# Mus musculus Ulk1 (Serine/threonine-protein kinase ULK1) [O70405]

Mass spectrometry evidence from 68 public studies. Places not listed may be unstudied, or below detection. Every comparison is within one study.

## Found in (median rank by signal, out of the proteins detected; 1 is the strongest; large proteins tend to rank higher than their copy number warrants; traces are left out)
- reticulocytes	#980 of 2500 (1 study)
- cortical neurons	#2900 of 7300 (2 studies, 1700 to 4200)
- CGR8 cells	#2800 of 6000 (1 study)
- pluripotent stem cells	#3200 of 7000 (1 study)
- Th17 cells	#3100 of 6000 (1 study)
- LM3 cells	#3100 of 5800 (1 study)
- retina	#3500 of 7300 (1 study)
- embryonic stem cells	#3200 of 5700 (15 studies, middle half 2700 to 3400)
- spinal cord macrophages	#4100 of 8400 (1 study)
- adipose tissue	#3600 of 6500 (1 study)
- neocortex	#3200 of 5100 (1 study)
- lung fibroblasts	#3900 of 7100 (1 study)
- striatum	#4300 of 7200 (4 studies, 3400 to 5400)
- primary neurons	#4900 of 9200 (1 study)
- podocytes	#4500 of 7400 (1 study)
- brain	#5200 of 9400 (3 studies, 4900 to 5500)
- hippocampal neurons	#4900 of 8000 (1 study)
- embryonic fibroblasts	#4700 of 6900 (3 studies, 4400 to 6100)
- cerebral cortex	#5300 of 8600 (1 study)
- colon	#5400 of 8800 (1 study)
- thalamus	#5600 of 8800 (1 study)
- posterior presomitic mesoderm	#5300 of 7800 (1 study)
- kidney	#6300 of 11000 (1 study)

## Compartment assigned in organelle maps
- cytoplasm	liver

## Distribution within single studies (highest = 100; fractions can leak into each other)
- morula 100, 8-cell embryo 84, blastocyst 77, 4-cell embryo 55, down to MII oocytes 22

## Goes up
- 8-cell embryo vs 4-cell embryo [mouse oocytes and preimplantation embryos]: 1.5-fold (n=3)
- TLR9 ligand added vs none, in wild-type B cells stimulated with anti-IgM and anti-CD40 [splenic CD23+ B cells from mice, purified and stimulated in vitro]: 1.5-fold (n=4)
- TLR9 ligand added vs none, in Rock1 knockout B cells stimulated with anti-IgM and anti-CD40 [splenic CD23+ B cells from mice, purified and stimulated in vitro]: 1.4-fold (n=4)
- 24 h starvation vs untreated [cultured Kras-driven mouse cancer cells (PMXS vector control line)]: 1.8-fold (n=3)
- CD3/CD28 stimulation for 48 h vs not stimulated, Foxk1 knockout [CD8+ T cells from wild-type mice]: 1.7-fold (n=4)
- hepatocyte-specific Atg7 knockout vs control [cytoplasmic fraction of livers from 3-month-old C57BL/6 mice]: 3.1-fold
- tirapazamine-resistant subline (kept in 5 µM tirapazamine) vs parental line [mouse MH22a hepatoma cells]: 1.8-fold (n=3)
- Tmed6 knockdown vs control [mouse MIN6 pancreatic beta-cells]: 1.5-fold (n=4)
- beta-cell Vps41 knockout vs floxed control [pancreatic islets of female mice]: 7.7-fold (n=3)

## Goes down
- 24 h of epiblast-like cell induction vs untreated [mouse embryonic stem cells (E14TG2a) differentiated towards epiblast-like cells]: 2.1-fold (n=4)
- 48 h of epiblast-like cell induction vs untreated [mouse embryonic stem cells (E14TG2a) differentiated towards epiblast-like cells]: 6.8-fold (n=4)
- 72 h of epiblast-like cell induction vs untreated [mouse embryonic stem cells (E14TG2a) differentiated towards epiblast-like cells]: 9-fold (n=4)
- serum/LIF steady state vs 2iL ground state [mouse E14Tg2a embryonic stem cells]: 1.6-fold (n=3)
- 2iL to serum/LIF for 1 day vs 2iL [mouse E14Tg2a embryonic stem cells]: 1.5-fold (n=3)
- 2iL to serum/LIF for 3 days vs 2iL [mouse E14Tg2a embryonic stem cells]: 1.6-fold (n=3)
- CHIR99021 only (PD0325901 withdrawn) for 1 day vs 2iL [mouse E14Tg2a embryonic stem cells]: 1.9-fold (n=3)
- epiblast-like cells (48 h differentiation) vs naive embryonic stem cells, both wild type [epiblast-like cells differentiated for 48 h from mouse J1 embryonic stem cells vs naive mouse J1 embryonic stem cells cultured in 2i/LIF]: 2.8-fold (n=3)
- 72 h vs 0 h [mouse embryonic stem cell-derived gastruloids]: 2.8-fold (n=3)
- 96 h vs 0 h [mouse embryonic stem cell-derived gastruloids]: 2.1-fold (n=3)
- 120 h vs 0 h [mouse embryonic stem cell-derived gastruloids]: 2.2-fold (n=3)
- p62 T352A knock-in vs p62 wild type, both with hepatocyte Atg7 knockout [cytoplasmic fraction of livers from 3-month-old C57BL/6 mice]: 2.4-fold
- IgE, IL-4 and IL-33 vs untreated [cultured primary mouse mast cells]: 1.6-fold (n=4)
- osmotic stress (sucrose 450 mosm/L, 24 h) vs control medium, both Bpgm knockdown [mouse embryonic fibroblast (MEF) cells]: 1.8-fold (n=5)
- 8 weeks vs 4 weeks of age [spleen of C57BL/6J mice]: 2-fold (n=10)

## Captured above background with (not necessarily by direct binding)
- PSD95-TurboID in stratum oriens vs control TurboID [biotinylated proteins captured from hippocampal CA1 of mice]: quantified only in Stratum oriens (n=4)
- PSD95-TurboID in stratum radiatum vs control TurboID [biotinylated proteins captured from hippocampal CA1 of mice]: quantified only in Stratum radiatum (n=4)
- BIN1 isoform 1-TurboID vs cytosolic TurboID proximity labeling [streptavidin pull-downs of TurboID-biotinylated proteins from mouse N2a neuroblastoma cells stably expressing TurboID, labelled with 50 µM biotin for 30 min]: 2.1-fold (n=3)

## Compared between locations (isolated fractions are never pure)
- kidney vs brain [Mus musculus]: 1.6-fold lower (n=2)

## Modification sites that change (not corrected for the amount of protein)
- S341 phosphorylation (O70405): 72 h of epiblast-like cell induction vs untreated [mouse embryonic stem cells (E14TG2a) differentiated towards epiblast-like cells]: 2.6-fold lower (n=4)
- S344 phosphorylation (O70405): 32 °C vs 37 °C, both in 350 mOsm/l medium [quiescent primary lung fibroblasts from mice, grown to confluence in culture]: 2.5-fold higher (n=2)
- S405 phosphorylation (O70405): 32 °C vs 37 °C, both in 350 mOsm/l medium [quiescent primary lung fibroblasts from mice, grown to confluence in culture]: 2.1-fold higher (n=2)
- S450 phosphorylation (O70405): BCNU and auranofin (2 h) vs untreated, both stimulated with insulin [3T3-L1 adipocytes differentiated in culture from fibroblasts]: 1.8-fold lower (n=4)
- S450 phosphorylation (O70405): insulin stimulation vs no insulin, both untreated [3T3-L1 adipocytes differentiated in culture from fibroblasts]: 13-fold higher (n=4)
- S450 phosphorylation (O70405): insulin (100 nM, 10 min) vs no insulin, in control cells [mouse 3T3-L1 adipocytes differentiated in culture]: 9.7-fold higher (n=6)
- S450 phosphorylation (O70405): insulin (100 nM, 10 min) vs no insulin, in chronic insulin-treated cells [mouse 3T3-L1 adipocytes differentiated in culture]: 8.7-fold higher (n=4)
- S450 phosphorylation (O70405): insulin (100 nM, 10 min) vs no insulin, in dexamethasone-treated cells [mouse 3T3-L1 adipocytes differentiated in culture]: 4.4-fold higher (n=4)
- S450 phosphorylation (O70405): insulin (100 nM, 10 min) vs no insulin, in TNF-treated cells [mouse 3T3-L1 adipocytes differentiated in culture]: 11-fold higher (n=4); this study has 4 more such comparisons
- S450 phosphorylation (O70405): JAK2 V617F vs wild-type JAK2, both untreated [mouse Ba/F3 pro-B cells expressing JAK2]: 1.9-fold higher (n=4)
- S450 phosphorylation (O70405): Ybx1 shRNA knockdown vs non-targeting shRNA [mouse Ba/F3 pro-B cells expressing JAK2 V617F]: 2-fold higher (n=4)
- S450 phosphorylation (O70405): 72 h of epiblast-like cell induction vs untreated [mouse embryonic stem cells (E14TG2a) differentiated towards epiblast-like cells]: 4.9-fold lower (n=4)
- S450 phosphorylation (O70405): etoposide (0.5 µM, 4 h) vs untreated [mouse embryonic stem cells grown in SILAC medium]: 1.8-fold lower (n=2)
- S477 phosphorylation (UID73599): 1 Gy X-rays vs unirradiated, 5 min after irradiation [mouse IB10 embryonic stem cells]: 1.6-fold higher (n=6)
- S477 and/or S479 phosphorylation (O70405): insulin (100 nM, 10 min) vs no insulin, in control cells [mouse 3T3-L1 adipocytes differentiated in culture]: 3.2-fold higher (n=6)
- S477 and/or S479 phosphorylation (O70405): insulin (100 nM, 10 min) vs no insulin, in MPQ-treated cells [mouse 3T3-L1 adipocytes differentiated in culture]: 2.5-fold higher (n=4)
- S477 and/or S479 phosphorylation (O70405): dexamethasone vs untreated, both unstimulated [mouse 3T3-L1 adipocytes differentiated in culture]: 2.9-fold higher (n=4)
- S477 and/or S479 phosphorylation (O70405): EPO vs untreated, wild-type JAK2 [mouse Ba/F3 pro-B cells expressing JAK2]: 2.3-fold higher (n=4)
- S477 and/or S479 phosphorylation (O70405): 32 °C vs 37 °C, both in 350 mOsm/l medium [quiescent primary lung fibroblasts from mice, grown to confluence in culture]: 1.3-fold lower (n=2)
- S494 phosphorylation (O70405): norepinephrine (30 min) vs untreated [isolated pancreatic islets of mice]: 1.4-fold lower (n=3)
- S521 phosphorylation (O70405): insulin stimulation vs no insulin, both untreated [3T3-L1 adipocytes differentiated in culture from fibroblasts]: 1.7-fold higher (n=4)
- S521 phosphorylation (O70405): 72 h of epiblast-like cell induction vs untreated [mouse embryonic stem cells (E14TG2a) differentiated towards epiblast-like cells]: 3.4-fold lower (n=4)
- S538 phosphorylation (O70405): insulin (100 nM, 10 min) vs no insulin, in control cells [mouse 3T3-L1 adipocytes differentiated in culture]: quantified only in control insulin (n=6)
- S538 phosphorylation (O70405): insulin (100 nM, 10 min) vs no insulin, in dexamethasone-treated cells [mouse 3T3-L1 adipocytes differentiated in culture]: quantified only in dex insulin (n=4)
- S538 phosphorylation (O70405): insulin (100 nM, 10 min) vs no insulin, in MPQ-treated cells [mouse 3T3-L1 adipocytes differentiated in culture]: quantified only in MPQ insulin (n=4)
- S538 phosphorylation (O70405): dexamethasone vs untreated, both insulin-stimulated [mouse 3T3-L1 adipocytes differentiated in culture]: 1.8-fold lower (n=4)
- S538 phosphorylation (O70405): 4OHT induction of cRAF-ErT2 (2 h) vs non-induced, both with DMSO [Erk1-knockout, Erk2-null mouse embryonic stem cells expressing analogue-sensitive Erk2 Q103A and inducible cRAF-ErT2]: 1.7-fold lower (n=3)
- S543 phosphorylation (O70405): insulin stimulation vs no insulin, both untreated [3T3-L1 adipocytes differentiated in culture from fibroblasts]: quantified only in control insulin (n=4)
- S543 phosphorylation (O70405): dexamethasone vs untreated, both insulin-stimulated [mouse 3T3-L1 adipocytes differentiated in culture]: 1.6-fold lower (n=4)
- S543 phosphorylation (O70405): antimycin A vs untreated, both insulin-stimulated [mouse 3T3-L1 adipocytes differentiated in culture]: 2.3-fold lower (n=4)
- S543 phosphorylation (O70405): 32 °C vs 37 °C, both in 350 mOsm/l medium [quiescent primary lung fibroblasts from mice, grown to confluence in culture]: 1.5-fold lower (n=2)
- S555 phosphorylation (O70405): dexamethasone vs untreated, both insulin-stimulated [mouse 3T3-L1 adipocytes differentiated in culture]: 1.7-fold higher (n=4)
- S555 phosphorylation (O70405): antimycin A vs untreated, both insulin-stimulated [mouse 3T3-L1 adipocytes differentiated in culture]: 1.9-fold higher (n=4)
- S555 phosphorylation (O70405): dexamethasone vs untreated, both unstimulated [mouse 3T3-L1 adipocytes differentiated in culture]: 2.4-fold higher (n=4)
- S555 phosphorylation (O70405): antimycin A vs untreated, both unstimulated [mouse 3T3-L1 adipocytes differentiated in culture]: 2.6-fold higher (n=4)
- S614 phosphorylation (O70405): insulin (100 nM, 10 min) vs no insulin, in control cells [mouse 3T3-L1 adipocytes differentiated in culture]: 31-fold higher (n=6)
- S614 phosphorylation (O70405): insulin (100 nM, 10 min) vs no insulin, in dexamethasone-treated cells [mouse 3T3-L1 adipocytes differentiated in culture]: 39-fold higher (n=4)
- S614 phosphorylation (O70405): insulin (100 nM, 10 min) vs no insulin, in TNF-treated cells [mouse 3T3-L1 adipocytes differentiated in culture]: 23-fold higher (n=4)
- S614 phosphorylation (O70405): insulin (100 nM, 10 min) vs no insulin, in MPQ-treated cells [mouse 3T3-L1 adipocytes differentiated in culture]: 42-fold higher (n=4); this study has 4 more such comparisons
- S614 phosphorylation (O70405): 4OHT induction of cRAF-ErT2 (2 h) vs non-induced, both with DMSO [Erk1-knockout, Erk2-null mouse embryonic stem cells expressing analogue-sensitive Erk2 Q103A and inducible cRAF-ErT2]: 5.1-fold higher (n=3)
- S614 phosphorylation (O70405): 1-NM-PP1 vs DMSO pretreatment, both with 4OHT induction [Erk1-knockout, Erk2-null mouse embryonic stem cells expressing analogue-sensitive Erk2 Q103A and inducible cRAF-ErT2]: 2.9-fold lower (n=3)
- S614 phosphorylation (UID73608): 0.1 Gy X-rays vs unirradiated, 0.5 h after irradiation [mouse IB10 embryonic stem cells]: 1.8-fold lower (n=6)
- S614 phosphorylation (UID73608): 0.1 Gy X-rays vs unirradiated, 24 h after irradiation [mouse IB10 embryonic stem cells]: 1.7-fold higher (n=6)
- S614 phosphorylation (O70405): 32 °C vs 37 °C, both in 350 mOsm/l medium [quiescent primary lung fibroblasts from mice, grown to confluence in culture]: 1.4-fold higher (n=2)
- S622 phosphorylation (O70405): BCNU and auranofin (2 h) vs untreated, both without insulin [3T3-L1 adipocytes differentiated in culture from fibroblasts]: 2.3-fold higher (n=4)
- S622 phosphorylation (O70405): insulin stimulation vs no insulin, both untreated [3T3-L1 adipocytes differentiated in culture from fibroblasts]: 5.5-fold higher (n=4)
- S622 phosphorylation (O70405): insulin (100 nM, 10 min) vs no insulin, in control cells [mouse 3T3-L1 adipocytes differentiated in culture]: 1.9-fold higher (n=6)
- S622 phosphorylation (O70405): insulin (100 nM, 10 min) vs no insulin, in TNF-treated cells [mouse 3T3-L1 adipocytes differentiated in culture]: 2.4-fold higher (n=4)
- S622 phosphorylation (O70405): insulin (100 nM, 10 min) vs no insulin, in MPQ-treated cells [mouse 3T3-L1 adipocytes differentiated in culture]: 2.1-fold higher (n=4)
- S622 phosphorylation (O70405): dexamethasone vs untreated, both insulin-stimulated [mouse 3T3-L1 adipocytes differentiated in culture]: 1.8-fold lower (n=4)
- S622 phosphorylation (O70405): 72 h of epiblast-like cell induction vs untreated [mouse embryonic stem cells (E14TG2a) differentiated towards epiblast-like cells]: 5.5-fold lower (n=4)
- S622 phosphorylation (O70405): 4OHT induction of cRAF-ErT2 (2 h) vs non-induced, both with DMSO [Erk1-knockout, Erk2-null mouse embryonic stem cells expressing analogue-sensitive Erk2 Q103A and inducible cRAF-ErT2]: 7.2-fold higher (n=3)
- S622 phosphorylation (O70405): 1-NM-PP1 vs DMSO pretreatment, both with 4OHT induction [Erk1-knockout, Erk2-null mouse embryonic stem cells expressing analogue-sensitive Erk2 Q103A and inducible cRAF-ErT2]: 3.4-fold lower (n=3)
- S622 phosphorylation (O70405): 32 °C vs 37 °C, both in 350 mOsm/l medium [quiescent primary lung fibroblasts from mice, grown to confluence in culture]: 1.3-fold higher (n=2)
- S637 phosphorylation (O70405): 72 h of epiblast-like cell induction vs untreated [mouse embryonic stem cells (E14TG2a) differentiated towards epiblast-like cells]: 6.2-fold lower (n=4)
- S637 phosphorylation (O70405): BVD-523 vs no inhibitor, Erk1 R84S, day 3 [mouse NIH3T3 cell clones stably expressing human Erk1]: 9.7-fold higher (n=3)
- S638 phosphorylation (O70405): 72 h of epiblast-like cell induction vs untreated [mouse embryonic stem cells (E14TG2a) differentiated towards epiblast-like cells]: quantified only in 0 min (n=4)
- S711 phosphorylation (O70405): 72 h of epiblast-like cell induction vs untreated [mouse embryonic stem cells (E14TG2a) differentiated towards epiblast-like cells]: quantified only in 0 min (n=4)
- S715 phosphorylation (O70405): Ybx1 shRNA knockdown vs non-targeting shRNA [mouse Ba/F3 pro-B cells expressing JAK2 V617F]: 2-fold higher (n=4)
- S718 phosphorylation (O70405): Ybx1 shRNA knockdown vs non-targeting shRNA [mouse Ba/F3 pro-B cells expressing JAK2 V617F]: 1.9-fold higher (n=4)
- S718 phosphorylation (O70405): 72 h of epiblast-like cell induction vs untreated [mouse embryonic stem cells (E14TG2a) differentiated towards epiblast-like cells]: 3.9-fold lower (n=4)
- S718 phosphorylation (O70405): 4OHT induction of cRAF-ErT2 (2 h) vs non-induced, both with DMSO [Erk1-knockout, Erk2-null mouse embryonic stem cells expressing analogue-sensitive Erk2 Q103A and inducible cRAF-ErT2]: 1.7-fold lower (n=3)
- S757 phosphorylation (O70405): insulin stimulation vs no insulin, both untreated [3T3-L1 adipocytes differentiated in culture from fibroblasts]: 2.2-fold higher (n=4)
- S757 phosphorylation (O70405): insulin (100 nM, 10 min) vs no insulin, in control cells [mouse 3T3-L1 adipocytes differentiated in culture]: 2.2-fold higher (n=6)
- S760 phosphorylation (O70405): insulin (100 nM, 10 min) vs no insulin, in control cells [mouse 3T3-L1 adipocytes differentiated in culture]: 9.9-fold higher (n=6)
- S760 phosphorylation (O70405): dexamethasone vs untreated, both insulin-stimulated [mouse 3T3-L1 adipocytes differentiated in culture]: 4.2-fold lower (n=4)
- T635 phosphorylation (O70405): insulin stimulation vs no insulin, both untreated [3T3-L1 adipocytes differentiated in culture from fibroblasts]: quantified only in control insulin (n=4)
- T643 phosphorylation (O70405): insulin (100 nM, 10 min) vs no insulin, in control cells [mouse 3T3-L1 adipocytes differentiated in culture]: 9.5-fold higher (n=6)
- T716 phosphorylation (O70405): dexamethasone vs untreated, both unstimulated [mouse 3T3-L1 adipocytes differentiated in culture]: 3.9-fold lower (n=4)
- T716 phosphorylation (O70405): TNF vs untreated, both unstimulated [mouse 3T3-L1 adipocytes differentiated in culture]: 2.8-fold lower (n=4)
- T716 phosphorylation (O70405): 4OHT induction of cRAF-ErT2 (2 h) vs non-induced, both with DMSO [Erk1-knockout, Erk2-null mouse embryonic stem cells expressing analogue-sensitive Erk2 Q103A and inducible cRAF-ErT2]: 1.7-fold lower (n=3)
- T754 phosphorylation (O70405): insulin (100 nM, 10 min) vs no insulin, in control cells [mouse 3T3-L1 adipocytes differentiated in culture]: 1.6-fold higher (n=6)
- T754 phosphorylation (O70405): chronic insulin vs untreated, both insulin-stimulated [mouse 3T3-L1 adipocytes differentiated in culture]: 1.9-fold higher (n=4)